## Histone H3 (HIST1H3E) in Sus scrofa [F1RVA0]

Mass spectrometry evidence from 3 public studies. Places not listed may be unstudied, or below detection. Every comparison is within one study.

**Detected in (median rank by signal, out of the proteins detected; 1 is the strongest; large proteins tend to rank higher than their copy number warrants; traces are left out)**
  endometrium  no. 700 of 5100 (1 study)
  IPEC-J2 cells  no. 630 of 2000 (1 study)
  IPEC-J2 cells (Sus scrofa with Salmonella enterica)  no. 770 of 2100 (1 study)
  granulosa cells  no. 1000 of 3100 (1 study)